Os05g0140800 – Glucose and ribitol dehydrogenase homolog, Oryza sativa

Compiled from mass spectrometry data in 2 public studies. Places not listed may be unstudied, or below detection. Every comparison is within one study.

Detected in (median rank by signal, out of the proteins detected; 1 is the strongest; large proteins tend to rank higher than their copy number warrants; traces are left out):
- seed [rank 41 of 6000 (1 study)]

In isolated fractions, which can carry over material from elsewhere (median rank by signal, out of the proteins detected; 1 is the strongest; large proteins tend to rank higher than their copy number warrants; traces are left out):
- mature grain, starch granules [rank 81 of 1200 (1 study)]

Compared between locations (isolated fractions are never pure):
- Oryza sativa; seed vs leaf: 75× higher (n=3)